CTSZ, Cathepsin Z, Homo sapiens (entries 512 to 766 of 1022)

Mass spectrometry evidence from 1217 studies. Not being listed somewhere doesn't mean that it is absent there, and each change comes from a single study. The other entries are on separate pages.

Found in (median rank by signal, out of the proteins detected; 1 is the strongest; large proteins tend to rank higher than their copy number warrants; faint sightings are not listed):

• JeKo-1 cells — no. 2200 of 5500 (1 study)
• SUIT-2 cells — no. 1500 of 2500 (1 study)
• THP-1 cells (Homo sapiens with Mycobacterium marinum) — no. 1700 of 3100 (1 study)
• VCaP cells — no. 2400 of 6300 (2 studies, 1500 to 3300)
• SKOV3-IP1 cells — no. 2400 of 6300 (1 study)
• pancreatic ductal adenocarcinoma xenograft (Homo sapiens with Mus musculus) — no. 1600 of 2800 (1 study)
• mesangial cells — no. 2500 of 6800 (1 study)
• SW1990 cells — no. 2600 of 7000 (1 study)
• IMR-90 cells — no. 2700 of 7500 (1 study)
• iPSC-derived cardiomyocyte differentiation culture — no. 2000 of 4400 (1 study)
• CHME3 cells — no. 1900 of 3800 (1 study)
• EGI-1 cells — no. 2300 of 5800 (1 study)
• Huh7 cells (Homo sapiens with MERS coronavirus) — no. 2600 of 6900 (1 study)
• differentiated neurons — no. 1800 of 3200 (1 study)
• PNT1A cells — no. 2300 of 5300 (1 study)
• HaCaT cells — no. 2600 of 7100 (4 studies, 2200 to 3500)
• NCI-H1568 cells — no. 2600 of 7200 (1 study)
• urothelial tumor cells — no. 1900 of 3700 (1 study)
• lymphoblastoid cells — no. 1900 of 3600 (2 studies, 1800 to 1900)
• ML-2 cells — no. 2400 of 5800 (1 study)
• OE33 cells — no. 2100 of 4600 (2 studies, 1900 to 2400)
• medulla oblongata — no. 1700 of 2900 (1 study)
• induced regulatory T cells — no. 1900 of 3500 (1 study)
• iPSC-derived endothelial cells — no. 2600 of 6700 (1 study)
• OVCAR-3 cells — no. 3000 of 8700 (2 studies, 2100 to 3900)
• THP-1 cells (Homo sapiens with Semliki Forest virus) — no. 2300 of 4900 (1 study)
• fibroblasts (Homo sapiens with Human betaherpesvirus 5) — no. 2700 of 6900 (1 study)
• HFFF2 cells — no. 2600 of 6700 (1 study)
• brain — no. 2200 of 4500 (2 studies, 1200 to 3100)
• iPSC-derived myoblasts — no. 2500 of 5700 (1 study)
• cervical squamous cell carcinoma cells — no. 2600 of 6300 (1 study)
• A549 cells (Homo sapiens with Influenza A virus) — no. 2800 of 7100 (4 studies, 2700 to 3000)
• BT40 cells — no. 2300 of 4600 (1 study)
• CA1 region of hippocampus — no. 2400 of 5300 (1 study)
• KM12C cells — no. 2800 of 6800 (1 study)
• iPSC-derived cardiac cells — no. 2800 of 6800 (1 study)
• LS174T cells — no. 2300 of 4700 (2 studies, 1600 to 3100)
• perirhinal cortex — no. 2400 of 4900 (1 study)
• SK-N-BE(2) cells — no. 3000 of 7600 (1 study)
• transplanted colon organoids — no. 2800 of 6700 (1 study)
• T-REx-293 cells — no. 2900 of 7100 (2 studies)
• HEK293 cells — no. 2800 of 6500 (26 studies, middle half 1500 to 3500)
• ovarian clear cell carcinoma cells — no. 2700 of 6100 (1 study)
• Hep3B2.1-7 cells — no. 2800 of 6600 (1 study)
• ABC-1 cells — no. 2000 of 3300 (1 study)
• RKO cells — no. 2600 of 5600 (8 studies, middle half 2100 to 2800)
• testis — no. 2600 of 5700 (1 study)
• regulatory T cells — no. 1900 of 3100 (1 study)
• pluripotent stem cells — no. 2600 of 5600 (1 study)
• A549 cells (Homo sapiens with Severe acute respiratory syndrome coronavirus 2) — no. 2400 of 4500 (3 studies, 1900 to 4000)
• hippocampus — no. 2500 of 5000 (2 studies, 2200 to 2900)
• LP-1 cells — no. 3200 of 8100 (1 study)
• osteoblasts — no. 3000 of 7100 (1 study)
• JSQ-3 cells — no. 2000 of 3300 (1 study)
• HEL cells — no. 2700 of 5500 (1 study)
• ECRF24 cells — no. 2100 of 3300 (1 study)
• MM.1S cells — no. 3000 of 6900 (4 studies, 1100 to 5300)
• cerebral cortex — no. 2800 of 6100 (2 studies, 2400 to 3300)
• SEM cells — no. 3300 of 8100 (1 study)
• MRC-5 cells — no. 2200 of 3600 (2 studies, 850 to 3500)
• A549-hACE2 cells — no. 3000 of 6700 (1 study)
• epithelial cells — no. 2000 of 2900 (1 study)
• OV231 cells — no. 3100 of 7200 (1 study)
• induced pluripotent stem cells — no. 3300 of 7700 (11 studies, middle half 2700 to 3800)
• synovial membrane — no. 3100 of 7000 (1 study)
• CD4+CCR6+ T cells — no. 2600 of 5000 (1 study)
• HPAC cells — no. 2400 of 4300 (2 studies, 1300 to 3600)
• entorhinal cortex — no. 2600 of 4800 (1 study)
• A549-hACE2 cells (Homo sapiens with Severe acute respiratory syndrome coronavirus 2) — no. 3100 of 6700 (1 study)
• SW480 and SW620 cells — no. 2300 of 3700 (1 study)
• lung microvascular endothelial cells — no. 2500 of 4600 (1 study)
• cerebral organoids — no. 3100 of 6800 (3 studies, 2400 to 4400)
• colon organoids — no. 2600 of 4800 (2 studies, 460 to 4800)
• stem cell-derived cardiomyocyte aggregates — no. 2400 of 4000 (1 study)
• MDA-MB-415 cells — no. 2400 of 4000 (1 study)
• sperm — no. 3200 of 6800 (2 studies, 3000 to 3300)
• white matter — no. 2800 of 5200 (2 studies, 1500 to 4100)
• SK-MEL-2 cells — no. 3200 of 6600 (1 study)
• CD4+ T cells — no. 3400 of 7700 (2 studies, 2700 to 4200)
• A549-ACE2 cells — no. 3000 of 6000 (2 studies, 2300 to 3800)
• SCaBER cells — no. 2900 of 5400 (1 study)
• HL-60 cells — no. 3000 of 5700 (3 studies, 2900 to 4000)
• A431/CCKBR cells — no. 2300 of 3500 (1 study)
• embryoid bodies — no. 3400 of 7200 (1 study)
• HCCLM3 cells — no. 3000 of 5800 (1 study)
• SET-2 cells — no. 3100 of 5900 (1 study)
• BxPC-3 cells — no. 2300 of 3300 (3 studies, 1100 to 2300)
• neural progenitor cells — no. 2600 of 4400 (2 studies, 620 to 4700)
• SNU-C5 cells — no. 3600 of 8000 (1 study)
• tumor pericytes — no. 3000 of 5600 (1 study)
• OVSAHO cells — no. 2900 of 5000 (1 study)
• urothelial tumoroids — no. 2500 of 3800 (1 study)
• SNU-C5 cells (Homo sapiens with Escherichia coli) — no. 3900 of 9100 (1 study)
• induced neurons — no. 3500 of 7600 (3 studies, 2900 to 4200)
• A549-ACE2 cells (Homo sapiens with Severe acute respiratory syndrome coronavirus 2) — no. 3200 of 6000 (2 studies, 2500 to 3800)
• SNU-423 cells — no. 3300 of 6600 (1 study)
• A549 cells (Homo sapiens with Simian adenovirus Y25 with Severe acute respiratory syndrome coronavirus 2) — no. 3300 of 6400 (1 study)
• HEK293 Flp-In cells — no. 3800 of 8400 (1 study)
• 451Lu cells — no. 2600 of 4000 (1 study)
• HCC1937 cells — no. 2600 of 4100 (1 study)
• cancer cell lines — no. 3400 of 6600 (1 study)
• A549 cells (Homo sapiens with Influenza B virus) — no. 3000 of 5300 (1 study)
• BT-549 cells — no. 3300 of 6100 (2 studies, 2300 to 4300)
• NT2-D1 cells — no. 2900 of 5000 (1 study)
• Ramos cells — no. 3100 of 5500 (4 studies, 2100 to 3900)
• PLB-985 cells — no. 3200 of 5900 (1 study)
• Panc 10.05 cells — no. 3100 of 5500 (1 study)
• iPSC-derived cardioids — no. 2900 of 4600 (1 study)
• ES-2 cells — no. 3000 of 4800 (1 study)
• trophectoderm-like cells — no. 4000 of 8600 (1 study)
• MEL202 R625G-DEG cells — no. 3800 of 7900 (1 study)
• HFFF-TERT fibroblasts (Homo sapiens with Human betaherpesvirus 5) — no. 3600 of 7000 (2 studies, 2700 to 4500)
• telencephalic organoids — no. 3300 of 5900 (1 study)
• OECM-1 cells — no. 3500 of 6700 (1 study)
• stem cell-derived cerebral organoids — no. 3200 of 5600 (1 study)
• HFFF-TERT fibroblasts (Homo sapiens with human cytomegalovirus) — no. 3700 of 7300 (1 study)
• prefrontal cortex — no. 4100 of 8500 (1 study)
• OCI-Ly1 cells — no. 3900 of 7900 (1 study)
• cultured cancer cells — no. 4100 of 8300 (1 study)
• 293T cells — no. 3900 of 7600 (1 study)
• 293T cells (Homo sapiens with Severe acute respiratory syndrome coronavirus 2) — no. 3900 of 7600 (1 study)
• KM12SM cells — no. 3700 of 6700 (1 study)
• memory T cells — no. 3300 of 5500 (1 study)
• HaCaT cells (Homo sapiens with Human alphaherpesvirus 1) — no. 3400 of 5800 (1 study)
• KBM-7 cells — no. 4000 of 7500 (1 study)
• GP2d cells — no. 3600 of 6200 (1 study)
• LNCaP AI cells — no. 3800 of 6700 (1 study)
• KM12L4a cells — no. 3500 of 5600 (1 study)
• HUVEC-CS cells — no. 3600 of 5900 (1 study)
• A2780 cells — no. 4100 of 7600 (2 studies, 3400 to 4800)
• 1BR3-hTERT cells — no. 4100 of 7400 (1 study)
• MDA-MB-468 cells — no. 4000 of 6700 (3 studies, 1400 to 4100)
• HFFF2 cells (Homo sapiens with Human betaherpesvirus 5) — no. 4000 of 6800 (1 study)
• KG-1 cells — no. 3800 of 6000 (1 study)
• LM3 cells — no. 3600 of 5300 (1 study)
• iPSC-derived neural cells — no. 4500 of 8300 (1 study)
• fibroblasts (Homo sapiens with human cytomegalovirus) — no. 4000 of 6600 (1 study)
• renal proximal tubular epithelial cells (Homo sapiens with BK polyomavirus) — no. 4300 of 7500 (1 study)
• naive T cells — no. 3600 of 5400 (1 study)
• MRC-5 cells (Homo sapiens with Simian adenovirus Y25 with Severe acute respiratory syndrome coronavirus 2) — no. 3800 of 5900 (1 study)
• renal proximal tubular epithelial cells — no. 4400 of 7500 (1 study)
• DKFZ-BT40 cells — no. 3800 of 5600 (1 study)
• RS4;11 cells — no. 3900 of 5800 (1 study)
• iPSC-derived neurons — no. 4500 of 7600 (2 studies)
• skin organoid epidermis — no. 4400 of 7100 (1 study)
• THP-1 macrophages (Homo sapiens with Vaccinia virus) — no. 4500 of 7200 (1 study)
• OV81.2 cells — no. 4600 of 7200 (1 study)
• iPSC-derived retinal pigment epithelium — no. 4700 of 7600 (1 study)
• giant cell tumor of bone cells — no. 4600 of 7000 (1 study)
• MCF-7 cells — no. 4800 of 7600 (4 studies, 4100 to 5800)
• embryonic stem cells — no. 5300 of 9000 (3 studies, 3300 to 6600)
• osteosarcoma cells — no. 4800 of 7100 (1 study)
• LM2 cells — no. 5000 of 7100 (1 study)
• 1321N1 cells — no. 6600 of 11000 (1 study)

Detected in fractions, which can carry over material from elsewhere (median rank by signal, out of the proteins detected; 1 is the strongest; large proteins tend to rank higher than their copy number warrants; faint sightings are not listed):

• HT-29 cells, culture medium — no. 58 of 2200 (1 study)
• Capan-2 cells, culture medium — no. 31 of 560 (1 study)
• A549 cells, late endosomes (Homo sapiens with Influenza A virus) — no. 120 of 7200 (1 study)
• SW480 cells, culture medium — no. 90 of 3700 (2 studies, 66 to 120)
• COLO 205 cells, culture medium — no. 71 of 2200 (1 study)
• LS1034 cells, culture medium — no. 120 of 5700 (1 study)
• LoVo cells, culture medium — no. 78 of 2100 (1 study)
• circulating angiogenic cells, culture medium — no. 58 of 1100 (1 study)
• MDA-MB-231 cells, culture medium — no. 95 of 2700 (3 studies, 30 to 220)
• BxPC-3 cells, culture medium — no. 100 of 2600 (1 study)
• RKO cells, culture medium — no. 99 of 2200 (1 study)
• MIA PaCa-2 cells, culture medium — no. 110 of 2500 (3 studies, 86 to 220)
• engineered vascular tissue, soluble extract — no. 200 of 8100 (1 study)
• A549 cells, culture medium — no. 130 of 2900 (2 studies, 84 to 170)
• K562 cells, mitochondria insoluble fraction — no. 130 of 2700 (1 study)
• KM12L4a cells, culture medium — no. 130 of 2700 (1 study)
• HBEC34-KT cells, culture medium — no. 180 of 5000 (1 study)
• HUVEC, culture medium — no. 150 of 3100 (1 study)
• K562 cells, lysosomes — no. 180 of 3700 (1 study)
• colorectal cancer organoids, culture medium — no. 180 of 3700 (1 study)
• pancreatic ductal adenocarcinoma cells, secretome — no. 170 of 3100 (1 study)
• N/TERT keratinocytes, culture medium — no. 90 of 740 (1 study)
• IMR-90 cells, lysosomes — no. 120 of 1300 (1 study)
• MHCC97L cells, culture medium — no. 120 of 1100 (1 study)
• dermal fibroblasts, culture medium — no. 150 of 1500 (2 studies, 140 to 160)
• HCC4011 cells, culture medium — no. 110 of 850 (1 study)
• liver, mitochondria — no. 98 of 520 (1 study)
• bone marrow mesenchymal stromal cells, culture medium — no. 190 of 1900 (1 study)
• SW1573 cells, culture medium — no. 140 of 970 (1 study)
• Caco-2 cells, culture medium — no. 200 of 2100 (2 studies, 69 to 340)
• HS-5 cells, culture medium — no. 200 of 1900 (1 study)
• Man-13 embryonic stem cells, culture medium — no. 220 of 2300 (1 study)
• AsPC-1 cells, culture medium — no. 170 of 1300 (1 study)
• stem cells from human exfoliated deciduous teeth, culture medium — no. 220 of 2100 (1 study)
• keratinocytes, culture medium — no. 180 of 1400 (2 studies, 84 to 270)
• H3255 cells, culture medium — no. 140 of 840 (1 study)
• engineered vascular tissue, ECM-enriched extract (guanidine) — no. 480 of 7800 (1 study)
• monocyte-derived macrophages, culture medium — no. 160 of 930 (1 study)
• 1411H cells, culture medium — no. 170 of 990 (1 study)
• adipose-derived stem cells, culture medium — no. 140 of 700 (1 study)
• bone marrow mesenchymal stem cells, culture medium — no. 150 of 760 (2 studies, 140 to 170)
• HCC4006 cells, culture medium — no. 160 of 850 (1 study)
• OMM2.5 cells, extracellular vesicles — no. 220 of 1600 (1 study)
• pancreatic stellate cells, culture medium — no. 190 of 1100 (1 study)
• urine, extracellular vesicles — no. 270 of 2200 (2 studies, 260 to 280)
• dental pulp stem cells, culture medium — no. 280 of 2300 (1 study)
• liver, RIPA-soluble fraction — no. 290 of 2200 (1 study)
• A549 cells, early endosomes (Homo sapiens with Influenza A virus) — no. 530 of 7400 (1 study)
• HPDE H6c7 cells, culture medium — no. 140 of 510 (1 study)
• myotubes, culture medium — no. 320 of 2500 (1 study)
• H1975 cells, culture medium — no. 220 of 1200 (1 study)
• 3D bone model, culture medium — no. 310 of 2300 (1 study)
• substantia nigra, neuromelanin granules — no. 280 of 1800 (1 study)
• PLB-985 cells, extracellular vesicles (Homo sapiens with Aspergillus fumigatus) — no. 260 of 1500 (1 study)
• HNSCC cell lines, culture medium — no. 360 of 3000 (1 study)
• endometrial stromal cells, culture medium — no. 170 of 620 (1 study)
• pancreatic cancer cell lines, culture medium — no. 360 of 2900 (2 studies, 200 to 520)
• adipose-derived mesenchymal stromal cells, culture medium — no. 200 of 880 (3 studies, 150 to 450)
• WI-26 fibroblasts, culture medium — no. 300 of 2000 (1 study)
• mesenchymal stromal cells, extracellular vesicles — no. 320 of 2200 (1 study)
• THP-1 macrophages, culture medium — no. 240 of 1200 (1 study)
• adipocytes, culture medium — no. 270 of 1600 (1 study)
• HaCaT cells, culture medium — no. 230 of 1100 (3 studies, 180 to 260)
• seminal plasma, extracellular vesicles — no. 190 of 720 (1 study)
• K562 cells, mitochondria soluble fraction — no. 330 of 2200 (1 study)
• PLB-985 cells, extracellular vesicles — no. 280 of 1500 (1 study)
• ASC52telo cells, extracellular vesicles — no. 440 of 3700 (1 study)
• A431 cells, culture medium — no. 260 of 1100 (1 study)
• SUIT-2 cells, culture medium — no. 360 of 1900 (1 study)
• lung, soluble fraction — no. 400 of 2300 (1 study)
• blood plasma, depleted of abundant proteins — no. 330 of 1500 (4 studies, 230 to 620)
• HPDE cells, culture medium — no. 370 of 2000 (1 study)
• HCT116 cells, culture medium — no. 420 of 2400 (1 study)
• breast cancer cell lines, culture medium — no. 330 of 1500 (1 study)
• U2OS cells, mitochondrial membranes — no. 520 of 3600 (1 study)
• mesenchymal stem cells, culture medium — no. 280 of 950 (1 study)
• H2228 cells, culture medium — no. 340 of 1300 (1 study)
• HT-29 cells, extracellular vesicles — no. 450 of 2300 (1 study)
• lung, insoluble fraction — no. 350 of 1400 (1 study)
• Huh7 cells, culture medium — no. 360 of 1400 (1 study)
• HEK293 cells, mitochondria — no. 800 of 6900 (3 studies, 650 to 900)
• fibroblasts, culture medium — no. 350 of 1300 (1 study)
• BEAS-2B cells, cytoplasm — no. 600 of 3800 (1 study)
• umbilical vein endothelial cells, mitochondria — no. 530 of 2900 (1 study)
• COLO 205 cells, extracellular vesicles — no. 450 of 2100 (1 study)
• liver, low-speed pellet — no. 600 of 3600 (1 study)
• MDA-MB-231 cells, membranes — no. 660 of 4300 (1 study)
• fibroblasts, mitochondria-enriched membranes — no. 570 of 3100 (1 study)
• liver, RIPA-insoluble fraction — no. 410 of 1600 (1 study)
• nasal epithelial cells, mucus — no. 660 of 4000 (1 study)
• colorectal cancer cell lines, culture medium — no. 670 of 4100 (1 study)
• MCF-12F cells, mitochondria — no. 480 of 2100 (1 study)
• bronchoalveolar lavage fluid, depleted of abundant proteins — no. 430 of 1700 (1 study)
• MDA-MB-468 cells, culture medium — no. 520 of 2400 (1 study)
• lung cancer cell lines, culture medium — no. 720 of 4100 (1 study)
• bronchial epithelial cells, mucus — no. 720 of 4000 (1 study)
• PANC-1 cells, culture medium — no. 460 of 1600 (3 studies, 190 to 680)
• SW480 cells, extracellular vesicles — no. 520 of 2000 (1 study)
• HCT116 cells, membranes — no. 740 of 3800 (1 study)
• cancer-associated fibroblasts, culture medium — no. 790 of 4100 (1 study)
• T47D cells, mitochondria — no. 580 of 2100 (1 study)